**Gallus gallus COMM domain-containing protein 3 (COMMD3)**

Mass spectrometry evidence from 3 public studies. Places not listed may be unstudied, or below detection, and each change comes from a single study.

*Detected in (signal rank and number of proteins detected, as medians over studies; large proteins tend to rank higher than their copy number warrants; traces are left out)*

- midbrain | no. 1300 of 5800 (1 study)
- DT40 cells | no. 2200 of 4100 (1 study)
- brain | no. 3200 of 6300 (1 study)